MOB-like protein phocein (MOB4), Gallus gallus

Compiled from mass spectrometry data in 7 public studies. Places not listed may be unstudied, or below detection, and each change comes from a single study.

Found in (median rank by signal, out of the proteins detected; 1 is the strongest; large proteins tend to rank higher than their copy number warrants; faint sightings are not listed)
* brain | #1400 of 6300 (1 study)
* midbrain | #2400 of 5800 (1 study)
* chondrogenic micromass culture | #2800 of 5900 (1 study)
* DT40 cells | #3000 of 5100 (2 studies, 2300 to 3800)
* liver | #3300 of 5300 (1 study)

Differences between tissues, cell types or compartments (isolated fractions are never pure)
* migrasomes (collagen) vs cell body — Gallus gallus embryo cells — 1.4-fold lower (n=3)